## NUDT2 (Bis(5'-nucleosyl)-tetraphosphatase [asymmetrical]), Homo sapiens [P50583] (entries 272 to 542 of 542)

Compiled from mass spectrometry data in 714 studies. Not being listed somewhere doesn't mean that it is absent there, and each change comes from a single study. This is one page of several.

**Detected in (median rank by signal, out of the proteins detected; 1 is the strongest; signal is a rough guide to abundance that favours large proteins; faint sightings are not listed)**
QH cells | rank 2300 of 3500 (1 study)
heart | rank 2500 of 4200 (1 study)
SK-N-SH cells (Homo sapiens with Severe acute respiratory syndrome coronavirus 2) | rank 2600 of 4600 (1 study)
HGEK-16 gingival keratinocytes | rank 2200 of 3100 (1 study)
enteroids | rank 3100 of 6300 (1 study)
urinary bladder | rank 2600 of 4600 (1 study)
MRC-5 cells (Homo sapiens with Simian adenovirus Y25 with Severe acute respiratory syndrome coronavirus 2) | rank 3000 of 5900 (1 study)
induced neurons | rank 3300 of 6900 (4 studies, 1900 to 4200)
iPSC-derived neural cells | rank 3600 of 8300 (1 study)
right atrium | rank 2900 of 5200 (2 studies, 2400 to 3300)
glioblastoma cells | rank 3700 of 8700 (2 studies, 3300 to 4000)
Huh7 cells (Homo sapiens with Severe acute respiratory syndrome coronavirus 2) | rank 2600 of 4200 (1 study)
adrenal gland | rank 3300 of 6900 (2 studies, 3000 to 3600)
LM2 cells | rank 3400 of 7400 (1 study)
ACHN cells | rank 2300 of 3400 (1 study)
22Rv1 cells | rank 3200 of 6300 (4 studies, 2500 to 3400)
tumor pericytes | rank 3000 of 5600 (1 study)
dentate gyrus | rank 2800 of 4900 (1 study)
OCI-AML5 cells | rank 3100 of 5900 (1 study)
Huh7 cells | rank 3500 of 7700 (6 studies, 2300 to 6400)
LS180 cells | rank 4200 of 11000 (1 study)
SK-BR-3 cells | rank 3000 of 5700 (2 studies, 2300 to 3800)
colon | rank 2800 of 4800 (3 studies, 2200 to 3100)
peripheral blood leukemia cells | rank 3000 of 5600 (1 study)
dermal lymphatic endothelial cells | rank 2700 of 4600 (1 study)
skeletal muscle myotubes | rank 2400 of 3600 (1 study)
HAP1 cells | rank 3400 of 7000 (7 studies, 3100 to 5900)
esophagus | rank 3100 of 6000 (1 study)
teratoma | rank 2400 of 3400 (1 study)
MOLT-4 cells | rank 3200 of 6100 (1 study)
GAMG cells | rank 3400 of 7000 (2 studies, 2500 to 4300)
dermal microvascular endothelial cells | rank 3300 of 6500 (1 study)
lung | rank 3800 of 8800 (3 studies, 3100 to 4300)
HEK293 cells | rank 3400 of 7200 (21 studies, middle half 3000 to 4400)
induced pluripotent stem cells | rank 3600 of 7800 (11 studies, middle half 2900 to 4000)
UT-7 cells | rank 3100 of 5900 (1 study)
temporal cortex | rank 2600 of 4300 (1 study)
A375 cells | rank 3200 of 6100 (9 studies, middle half 2900 to 3700)
NCI-H660 cells | rank 4000 of 9500 (1 study)
iPSC-derived microglia | rank 3300 of 6500 (3 studies, 1100 to 4000)
HFFF-TERT fibroblasts (Homo sapiens with human cytomegalovirus) | rank 3100 of 5800 (1 study)
EGI-1 cells | rank 3100 of 5800 (1 study)
colorectal cancer organoids | rank 3300 of 6300 (2 studies, 2400 to 4100)
BE(2)-C cells | rank 3500 of 7400 (1 study)
synovial fibroblasts | rank 3200 of 6000 (1 study)
pancreatic tumor | rank 3700 of 8200 (2 studies, 3500 to 4000)
naive T cells | rank 3000 of 5400 (1 study)
OCI-AML2 cells | rank 3000 of 5200 (2 studies, 2500 to 3400)
A549-ACE2 cells (Homo sapiens with Severe acute respiratory syndrome-related coronavirus) | rank 3100 of 5700 (1 study)
patient-derived glioblastoma cells | rank 2600 of 4100 (1 study)
epidermis of skin equivalent | rank 2500 of 3700 (1 study)
A549-ACE2 cells | rank 3000 of 5400 (2 studies, 2900 to 3200)
liver spheroids | rank 3200 of 5900 (1 study)
SKOV3-IP1 cells | rank 3300 of 6300 (1 study)
hippocampus | rank 2800 of 4700 (2 studies, 2400 to 3300)
Flp-In 293 cells | rank 3600 of 7700 (1 study)
HMC3 cells | rank 3800 of 8200 (1 study)
BT-549 cells | rank 3200 of 5900 (4 studies, 870 to 4000)
JeKo-1 cells | rank 3100 of 5500 (1 study)
thyroid gland | rank 2600 of 4000 (1 study)
AC16 cells (Homo sapiens with Severe acute respiratory syndrome coronavirus 2) | rank 2800 of 4400 (1 study)
HEK293 Flp-In cells | rank 3800 of 8400 (1 study)
liver | rank 3000 of 5200 (10 studies, middle half 2300 to 3500)
iPSC-derived retinal pigment epithelium | rank 3600 of 7600 (1 study)
foreskin fibroblasts | rank 2900 of 4900 (2 studies, 1700 to 4200)
ovarian tumor | rank 3600 of 7300 (3 studies, 2500 to 5000)
HepG2 cells | rank 3700 of 7800 (10 studies, middle half 2700 to 4500)
A549 cells | rank 3600 of 7300 (15 studies, middle half 2900 to 4100)
LS1034 cells | rank 3800 of 7900 (1 study)
Kasumi-1 cells | rank 2800 of 4500 (3 studies, 2500 to 2900)
colon mucosa | rank 3000 of 4900 (1 study)
OKF6/TERT1 cells | rank 2700 of 4100 (1 study)
K562 cells | rank 3500 of 6900 (12 studies, middle half 3000 to 4100)
HT-1080 cells | rank 3500 of 6600 (4 studies, 2600 to 5400)
pancreatic islets | rank 3200 of 5800 (2 studies, 2500 to 4000)
granulosa cells | rank 2900 of 4600 (1 study)
cultured cancer cells | rank 3900 of 8300 (1 study)
medulloblastoma | rank 3800 of 7700 (2 studies, 3200 to 4400)
glioma stem cells | rank 4000 of 8500 (2 studies, 3300 to 4700)
mammary xenograft tumor (Homo sapiens with Mus musculus) | rank 3900 of 8100 (1 study)
choroid plexus organoids | rank 3400 of 6300 (1 study)
A549-hACE2 cells (Homo sapiens with Severe acute respiratory syndrome coronavirus 2) | rank 3500 of 6700 (1 study)
prefrontal cortex | rank 4000 of 8500 (1 study)
OE33 cells | rank 2900 of 4600 (2 studies, 2000 to 3800)
acute myeloid leukemia cells | rank 2800 of 4300 (1 study)
MV4-11 cells | rank 3600 of 6700 (4 studies, 2100 to 3900)
LGG275 astrocytoma cells | rank 3200 of 5300 (1 study)
BT-20 cells | rank 3400 of 6000 (2 studies, 1400 to 5300)
HFFF-TERT fibroblasts (Homo sapiens with Human betaherpesvirus 5) | rank 3900 of 7800 (1 study)
SK-MEL-2 cells | rank 3600 of 6600 (1 study)
lung tumor | rank 3400 of 5900 (2 studies, 2900 to 3900)
Mono-Mac-6 cells | rank 3400 of 6000 (1 study)
H460 cells | rank 3600 of 6500 (1 study)
iPSC-derived cardiac cells | rank 3700 of 6800 (1 study)
hepatocytes | rank 2800 of 4100 (1 study)
1321N1 cells | rank 4600 of 11000 (1 study)
OCI-AML3 cells | rank 3200 of 5100 (2 studies, 2800 to 3500)
cancer-associated fibroblasts | rank 3700 of 6700 (2 studies, 3100 to 4200)
PLB-985 cells | rank 3400 of 5900 (1 study)
A549-hACE2 cells | rank 3700 of 6700 (1 study)
iPSC-derived endothelial cells | rank 3700 of 6700 (1 study)
kidney tubulointerstitium | rank 3700 of 6800 (1 study)
neural stem cells | rank 4200 of 8400 (2 studies, 3400 to 4900)
MEG-01 cells | rank 3900 of 7300 (2 studies, 3300 to 4500)
A-498 cells | rank 3900 of 7400 (1 study)
lentoid bodies | rank 4300 of 8700 (1 study)
cultured breast cell line | rank 3800 of 6900 (1 study)
entorhinal cortex | rank 3200 of 4800 (1 study)
intestinal organoid monolayers (Homo sapiens with microbial community) | rank 3600 of 6300 (1 study)
pericytes | rank 3700 of 6500 (1 study)
SW620 cells | rank 3900 of 7300 (2 studies, 3400 to 4400)
cervical squamous cell carcinoma cells | rank 3700 of 6300 (1 study)
pericytes (Homo sapiens with Severe acute respiratory syndrome coronavirus 2) | rank 3700 of 6500 (1 study)
SK-N-BE(2)-C cells | rank 3200 of 4700 (1 study)
PL-21 cells | rank 3500 of 5700 (1 study)
SNU-C5 cells (Homo sapiens with Escherichia coli) | rank 4400 of 9100 (1 study)
pericytes (Homo sapiens with Human immunodeficiency virus 1 with Severe acute respiratory syndrome coronavirus 2) | rank 3700 of 6500 (1 study)
SET-2 cells | rank 3600 of 5900 (1 study)
Caco-2 cells | rank 3600 of 5900 (2 studies, 2600 to 4600)
MDA-MB-468 cells | rank 3800 of 6700 (3 studies, 2100 to 5800)
CA1 region of hippocampus | rank 3400 of 5300 (1 study)
EA.hy926 cells | rank 4200 of 7900 (2 studies, 3200 to 5100)
pancreas | rank 3700 of 6200 (3 studies, 2900 to 3800)
prostate cancer cells | rank 4600 of 9600 (1 study)
memory T cells | rank 3500 of 5500 (1 study)
MM6 cells | rank 3600 of 5900 (1 study)
exocrine pancreas | rank 3600 of 5800 (2 studies, 3100 to 4100)
pancreatic neuroendocrine neoplasm | rank 4000 of 7000 (1 study)
iPS cells | rank 4000 of 7100 (2 studies, 2900 to 5100)
liver metastasis | rank 4000 of 7000 (1 study)
LS174T cells | rank 3700 of 6000 (1 study)
transplanted colon organoids | rank 3900 of 6700 (1 study)
A375R cells | rank 3600 of 5600 (1 study)
osteosarcoma cells | rank 4000 of 7100 (1 study)
A549 cells (Homo sapiens with Human adenovirus C serotype 5) | rank 3600 of 5600 (1 study)
SW480 cells | rank 4400 of 8200 (4 studies, 3300 to 4800)
breast tumor | rank 3900 of 6700 (1 study)
A549 cells (Homo sapiens with Influenza A virus) | rank 4500 of 8600 (3 studies, 2700 to 5300)
HCCLM3 cells | rank 3700 of 5800 (1 study)
SCaBER cells | rank 3500 of 5400 (1 study)
SIG-M5 cells | rank 3700 of 5800 (1 study)
Ewing sarcoma cells | rank 4100 of 7300 (1 study)
T-ALL cells | rank 4200 of 7500 (1 study)
fibroblasts | rank 3800 of 6200 (2 studies, 2600 to 5000)
CD34+ hematopoietic stem/progenitor cells | rank 4100 of 7000 (1 study)
medulloblastoma tumor | rank 4400 of 8300 (1 study)
TEX cells | rank 4000 of 6800 (1 study)
kidney cortex | rank 3800 of 6200 (1 study)
HT-29 cells | rank 4700 of 9100 (3 studies, 3800 to 4900)
Caco-2 cells (Homo sapiens with Severe acute respiratory syndrome coronavirus 2) | rank 3500 of 5200 (3 studies, 2700 to 4800)
gastric cancer cell lines | rank 4200 of 7500 (1 study)
SNU-C5 cells | rank 4400 of 8000 (1 study)
bone marrow mesenchymal stromal cells | rank 3800 of 5800 (1 study)
KURAMOCHI cells | rank 3500 of 5100 (1 study)
U-937 cells | rank 3800 of 5800 (3 studies, 2300 to 4800)
DKFZ-BT66 cells | rank 3800 of 5700 (1 study)
RCC4 cells | rank 4000 of 6300 (1 study)
NCI-H1568 cells | rank 4200 of 7200 (1 study)
fibroblasts (Homo sapiens with human cytomegalovirus) | rank 4100 of 6600 (1 study)
iPSC-derived astrocytes | rank 4200 of 6900 (2 studies, 3900 to 4400)
urothelial cells | rank 4400 of 7500 (1 study)
MEL202 R625G-DEG cells | rank 4500 of 7900 (1 study)
urothelial cells (Homo sapiens with BK polyomavirus) | rank 4400 of 7500 (1 study)
bone marrow plasma cells | rank 3900 of 5900 (1 study)
vertebra | rank 3800 of 5700 (1 study)
iPSC-derived astrocytes (Homo sapiens with JC polyomavirus) | rank 4400 of 7600 (1 study)
iPSC-derived neuronal cells | rank 4500 of 7600 (1 study)
JHOC-5 cells | rank 4200 of 6900 (2 studies, 3500 to 5000)
Merkel cell carcinoma xenograft tumor (Homo sapiens with Mus musculus) | rank 5300 of 11000 (1 study)
pleura | rank 3800 of 5500 (1 study)
LNCaP AI cells | rank 4200 of 6700 (1 study)
cancer cell lines | rank 4400 of 7300 (1 study)
OVCAR-8 cells | rank 4200 of 6300 (2 studies, 3900 to 4400)
ML-2 cells | rank 4000 of 5800 (1 study)
MCF7 and T47D cells | rank 4500 of 7400 (1 study)
hESC-derived organoids | rank 4400 of 7200 (1 study)
osteoblasts | rank 4400 of 7100 (1 study)
QBI-293 cells | rank 4400 of 7000 (1 study)
renal proximal tubular epithelial cells (Homo sapiens with BK polyomavirus) | rank 4600 of 7500 (1 study)
embryonic stem cells | rank 5100 of 9300 (2 studies, 4300 to 5900)
renal proximal tubular epithelial cells | rank 4600 of 7500 (1 study)
iPSC-derived macrophages | rank 5200 of 9100 (1 study)
Huh7 cells (Homo sapiens with MERS coronavirus) | rank 4500 of 6900 (1 study)
GP2d cells | rank 4300 of 6200 (1 study)
PSN1 cells | rank 5200 of 8900 (1 study)
liver sinusoidal endothelial cells | rank 4600 of 6800 (1 study)
colon goblet cells | rank 4600 of 6800 (1 study)
RC-K8 cells | rank 5000 of 7800 (1 study)
colon organoids | rank 4900 of 7400 (1 study)
SK-MEL-147 cells | rank 5100 of 8000 (1 study)
SW1990 cells | rank 4800 of 7000 (1 study)
NALM-6 cells | rank 5300 of 8100 (1 study)
LX-2 cells | rank 5100 of 7300 (2 studies, 4900 to 5200)
MIA PaCa-2 cells | rank 5700 of 8600 (1 study)
TT cells | rank 5600 of 8100 (1 study)
embryoid bodies | rank 6000 of 9000 (1 study)

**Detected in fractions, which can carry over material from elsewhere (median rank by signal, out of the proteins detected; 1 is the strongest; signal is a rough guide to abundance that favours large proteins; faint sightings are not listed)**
brain white matter, myelin | rank 980 of 4600 (1 study)
IMR-90 cells, soluble fraction | rank 1500 of 7100 (1 study)
LS1034 cells, culture medium | rank 1600 of 5700 (1 study)

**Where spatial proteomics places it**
cytosol | U2OS cells, Flp-In 293 cells, HFFF2 cells, HEK293 cells, SGBS adipocytes, SGBS preadipocytes, iNeurons, iPSC-CMs, CFBE41o- cells, A549 cells

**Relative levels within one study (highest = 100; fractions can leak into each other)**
SKM-1 cells 100, ME-1 cells 94, KG-1 cells 79, THP-1 cells 71, down to NB4 cells 15
SH-4 cells 100, G-361 cells 58, A375 cells 43, SK-MEL-1 cells 40, down to RPMI-7951 cells 26
PEER cells 100, BE-13 cells 94, Jurkat cells 89, A3 cells 86, down to COG-LL-402h cells 27
COR-L24 cells 100, TT cells 22, KYSE-270 cells 17
Jurkat cells 100, CAL-33 cells 63, HEK293T cells 48, SK-N-AS cells 38
RPE1 cells 100, HCT116 cells 88, U2OS cells 75, HEK293T cells 50
HLF cells 100, HLE cells 70, PLC/PRF/5 cells 69, SNU-387 cells 68, down to Hep3B cells 29
Jurkat cells 100, MCF7 cells 73, A431 cells 68, NCI-H1975 cells 67, down to SK-MEL-147 cells 17
Panc 10.05 cells 100, HPAC cells 67, AsPC-1 cells 62, PANC-1 cells 52, down to MIA PaCa-2 cells 4
LNCaP cells 100, Jurkat cells 81, A549 cells 38, GAMG cells 30, down to HepG2 cells 12
HLF cells 100, HLE cells 70, SNU-387 cells 69, PLC/PRF/5 cells 69, down to PH5CM-LTb1 cells 26
NCI-H1975 cells culture medium 100, NCI-H1437 cells culture medium 92, NCI-H23 cells culture medium 25
SK-OV-3 cells 100, ES-2 cells 66, NIH:OVCAR-3 cells 49, A2780 cells 48, down to CaOV3 cells 16
fractions of neural stem cells: cytosol 100, whole 97, nucleus 29

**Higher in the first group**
EBV infection (14 days) vs uninfected, in primary B cells isolated from human peripheral blood and cultured: 1.7x (n=3)
day 120 vs day 0 of differentiation, in human cerebral organoids derived from stem cells: 1.5x (n=4)
neurons vs neural progenitor cells, in cortical neurons differentiated from human induced pluripotent stem cells vs neural progenitor cells differentiated from human induced pluripotent stem cells: 1.6x (n=6)
cortical organoids (IDMA medium) vs undifferentiated iPSCs, in 10-week cortical organoids differentiated from human induced pluripotent stem cells vs human induced pluripotent stem cells (UCLiOO017-A-1 line): 5.7x (n=3)
cortical organoids (BrainPhys medium) vs undifferentiated iPSCs, in 10-week cortical organoids differentiated from human induced pluripotent stem cells vs human induced pluripotent stem cells (UCLiOO017-A-1 line): 5.8x (n=3)
rosiglitazone vs solvent control, in adipocytes differentiated in culture from stromal vascular fraction cells of human subcutaneous adipose tissue: 2x (n=7)
HNF4A DNA-binding domain deletion vs wild type, at day 16, in immature hepatocytes (day 16 of differentiation) derived from human embryonic stem cells: 1.8x (n=4)
replicative senescent vs proliferative, in NP-40-insoluble fraction of human IMR90 lung fibroblasts: 2.1x (n=4)
Inflachromene (5 days) vs untreated, in proliferative early-passage human IMR90 lung fibroblasts: 1.7x (n=3)
9 days of differentiation vs undifferentiated iPSCs, in human iPSC-derived NGN2-induced glial-free excitatory neurons (igNeurons) differentiated from iPSCs: 4.2x (n=3)
day 40 neurons vs undifferentiated iPSCs, in human iPSC-derived NGN2-induced glial-free excitatory neurons (igNeurons) differentiated from iPSCs: 6.1x (n=3)
day 7 of neuronal induction vs undifferentiated iPSCs, in human iPSC-derived cells carrying doxycycline-inducible NGN2, cultured feeder-free: 2.1x (n=3)
day 14 of neuronal induction vs undifferentiated iPSCs, in human iPSC-derived cells carrying doxycycline-inducible NGN2, cultured feeder-free: 1.9x (n=3)
iPSC 201B7 vs parental dermal fibroblasts, in human induced pluripotent stem cells 201B7 vs human dermal fibroblasts HDF1388 in culture: 2.1x (n=3)
day 17 of differentiation vs day 0, in human induced pluripotent stem cells differentiated into keratinocytes in culture: 1.8x (n=5)
day 21 of neuronal differentiation vs undifferentiated iPSCs, in human KOLF2.1J iPSCs differentiated into neurons in culture: 1.6x (n=5)
day 28 of neuronal differentiation vs undifferentiated iPSCs, in human KOLF2.1J iPSCs differentiated into neurons in culture: 1.6x (n=5)
differentiation day 4 (96 h) vs proliferating myoblasts (day -1), in immortalized human KM155C25 skeletal muscle satellite cells: 1.3x (n=3)
LNCaP prostate cancer cells vs benign RWPE-1 cells, both in MEM, in human LNCaP prostate cancer cells vs human RWPE-1 benign prostate epithelial cells: 3.1x (n=3)
day 15 of differentiation vs day 0, wild type, in human LUHMES cells differentiated towards neurons in culture: 1.6x (n=3)
palbociclib (7 days) vs DMSO, in serum-containing medium, in human MDA-MB-231 breast cancer cells: 1.4x (n=2)
palbociclib (7 days) vs DMSO, serum-free medium for the last 24 h, in human MDA-MB-231 breast cancer cells: 1.4x (n=3)
ONECUT2 induction with doxycycline vs uninduced, in human NCI-H510 small cell lung cancer cells with doxycycline-inducible ONECUT2: 1.6x (n=4)
radioresistant OE33R vs parental radiosensitive OE33P, in human OE33 oesophageal adenocarcinoma cells: 1.6x (n=4)
PC3 prostate cancer cells vs benign RWPE-1 cells, both in MEM, in human PC3 prostate cancer cells vs human RWPE-1 benign prostate epithelial cells: 1.7x (n=3)
differentiated vs undifferentiated, wild type, in human SH-SY5Y neuroblastoma cells: 2.6x (n=3)
periprosthetic joint infection vs non-infectious arthroplasty failure, in sonicate fluid from arthroplasty components removed at revision surgery from people: 2x (n=24)
SW620 vs SW480 cells, in human SW620 colorectal adenocarcinoma cells vs human SW480 colorectal adenocarcinoma cells: 1.3x (n=3)
20 nm ammonium gold nanoparticles (15 µg/mL, 24 h) vs untreated, in undifferentiated human THP-1 monocytic cells: 1.5x (n=3)
etoposide-resistant WERI-ETOR vs parental WERI-RB1, in human WERI-RB1 retinoblastoma cells: 1.6x (n=5)

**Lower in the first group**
p53 and p62 double knockdown vs control shRNA, in cultured human cancer cells carrying mutant p53 R273H: 1.9x (n=2)
cerebral amyloid angiopathy vs non-demented controls (Braak 0-3), in frontal cortex tissue homogenates from human donors: 2.1x (n=5)
chronic heat stress 39 °C for 1 day vs 37 °C, wild type, in human HEK293T cells: 1.6x (n=3)
MG132 (from 2 h after infection) vs no MG132, in vaccinia virus infection at 12 h, in human HFFF-TERT fibroblasts: 1.4x (n=3)
day 7 of differentiation vs day 0 iPSCs, in human Ff-I01 iPSCs differentiated into hepatocyte-like cells in 2D culture: 1.6x (n=3)
day 9 of differentiation vs day 0 iPSCs, in human Ff-I01 iPSCs differentiated into hepatocyte-like cells in 2D culture: 1.7x (n=3)
day 11 of differentiation vs day 0 iPSCs, in human Ff-I01 iPSCs differentiated into hepatocyte-like cells in 2D culture: 2.1x (n=3)
day 13 of differentiation vs day 0 iPSCs, in human Ff-I01 iPSCs differentiated into hepatocyte-like cells in 2D culture: 2.1x (n=3)
day 17 of differentiation vs day 0 iPSCs, in human Ff-I01 iPSCs differentiated into hepatocyte-like cells in 2D culture: 3x (n=2)
lymphocyte-rich hepatocellular carcinoma vs adjacent normal tissue, in formalin-fixed paraffin-embedded liver tissue from patients with hepatocellular carcinoma: 3.3x (n=13)
acinar cell carcinoma vs normal, in formalin-fixed paraffin-embedded pancreas tissue from people: 1.6x (n=9)
500 nM brequinar (7 days) vs DMSO, in human PaTu-8902 pancreatic cancer cells: 1.4x (n=3)
500 nM decitabine vs untreated, in human SKOV3-IP1 ovarian cancer cells: 3.1x (n=3)
temozolomide for 6 days vs untreated, in human U251 glioblastoma cells under continuous temozolomide treatment: 3.5x (n=5)

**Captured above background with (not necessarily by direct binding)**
EV RNA-tagged pull-down vs control, 3 h co-incubation, in RNA-binding protein pull-downs from human Jurkat T cells co-incubated with EVs from RBE cells: 5.3x (n=3)

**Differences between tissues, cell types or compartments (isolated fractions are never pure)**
nucleus vs cytosol, resting cells, in Homo sapiens CD4+ T cells: 3.8x lower (n=3)
membrane/organelle fraction vs cytosol, resting cells, in Homo sapiens CD4+ T cells: 3.2x lower (n=3)
foreskin fibroblasts vs HS980 embryonic stem cells, in Homo sapiens: 1.6x higher (n=3)
nuclear fraction vs cytoplasmic fraction, in Homo sapiens HEK293F cells: quantified only in cytoplasm input (n=4)
HLE cells vs PH5CH hepatocytes, in Homo sapiens: 1.9x higher (n=3)
HUVECs vs iPSCs, in Homo sapiens: 3.3x higher (n=3)
hiPS cells vs HEK293 cells, both carrying inducible KRAB-dCas9, in Homo sapiens: 2.9x higher (n=3)
KURAMOCHI vs OVSAHO cells, in Homo sapiens: 1.7x lower (n=6)
KURAMOCHI vs NIHOVCAR3 cells, in Homo sapiens: 2.2x lower (n=6)
MoVes vs small EVs, in extracellular vesicles from human MDA-MB-231 breast cancer cells: 1.7x higher (n=3)
nucleus vs whole cell input, in human neural stem cells: 3.2x lower (n=4)
nucleus vs cytosol, in human neural stem cells: 3.5x lower (n=4)